# Rattus norvegicus Slirp – SRA stem-loop-interacting RNA-binding protein, mitochondrial [D4A4W6]

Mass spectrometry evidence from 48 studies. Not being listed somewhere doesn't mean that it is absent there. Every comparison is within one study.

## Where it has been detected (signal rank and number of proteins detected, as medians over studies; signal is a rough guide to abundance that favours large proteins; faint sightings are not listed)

- kidney tubules  no. 1000 of 5900 (1 study)
- left ventricle  no. 1100 of 5400 (1 study)
- cardiomyocytes  no. 960 of 4000 (3 studies, 710 to 1900)
- right ventricle  no. 1200 of 5300 (1 study)
- glomerulus  no. 1400 of 6200 (1 study)
- atrial cardiomyocytes  no. 1300 of 4400 (1 study)
- heart  no. 1300 of 4400 (7 studies, 490 to 2700)
- heart left ventricle  no. 1100 of 3400 (3 studies, 850 to 1400)
- cultured neuronal cells  no. 1700 of 6300 (1 study)
- right atrium  no. 1600 of 5700 (1 study)
- hippocampus  no. 1900 of 6400 (4 studies, 1300 to 3500)
- left atrium  no. 1800 of 5600 (1 study)
- kidney  no. 2100 of 7300 (3 studies, 1100 to 2500)
- heart primordium  no. 2200 of 7200 (1 study)
- INS-1E cells  no. 2100 of 6300 (2 studies, 1700 to 2400)
- RCS cells  no. 1500 of 3400 (1 study)
- primitive heart tube  no. 2400 of 7100 (1 study)
- INS-1 cells  no. 2000 of 5000 (1 study)
- liver  no. 2000 of 4300 (4 studies, 1500 to 2600)
- submandibular gland  no. 2100 of 4700 (1 study)
- cortical neurons  no. 2200 of 4700 (1 study)
- astrocytes  no. 2000 of 3700 (1 study)
- brain  no. 2800 of 6100 (2 studies, 2500 to 3000)
- bone marrow mesenchymal stromal cells  no. 3000 of 7300 (1 study)
- neocortex  no. 2200 of 3300 (1 study)
- cerebellar white matter  no. 2800 of 4900 (1 study)
- skeletal muscle  no. 2400 of 3400 (1 study)
- frontal cortex  no. 2900 of 4800 (1 study)
- cerebellum molecular layer  no. 3000 of 5100 (1 study)
- prostate  no. 2700 of 3900 (1 study)
- R28 cells  no. 2900 of 4200 (1 study)
- spinal cord  no. 3900 of 6700 (2 studies, 3500 to 4300)
- testis  no. 3600 of 5600 (1 study)
- NR8383 cells  no. 4000 of 6000 (1 study)
- neurointermediate lobe of pituitary  no. 4700 of 7400 (2 studies, 4500 to 5000)

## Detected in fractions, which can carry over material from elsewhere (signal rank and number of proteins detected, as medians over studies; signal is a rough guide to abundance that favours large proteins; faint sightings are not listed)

- INS-1E cells, membranes  no. 1300 of 9300 (1 study)

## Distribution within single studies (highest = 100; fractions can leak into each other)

- left ventricle 100, right ventricle 90, right atrium 39, left atrium 39
- fractions of INS-1E cells: membranes 100, whole 48, nucleus 15

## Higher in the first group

- 7-day myotubes vs undifferentiated myoblasts — membrane-enriched fraction of rat L6 myoblast cell line differentiated into myotubes — 1.6x (n=3)

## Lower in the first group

- Tbx18 transduction vs GFP transduction — neonatal rat ventricular myocytes in culture — 1.4x (n=5)

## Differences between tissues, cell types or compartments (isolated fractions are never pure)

- membrane fraction vs total lysate — Rattus norvegicus INS-1E cells — 1.7x higher (n=3)
- nucleus vs total lysate — Rattus norvegicus INS-1E cells — 3.2x lower (n=3)
- left atrium vs left ventricle — heart tissue of rats — 2.4x lower (n=3)
- lung vs kidney — Rattus norvegicus — 4.2x lower (n=4)
- right atrium vs right ventricle — heart tissue of rats — 1.9x lower (n=3)
- testis vs kidney — Rattus norvegicus — 1.8x lower (n=4)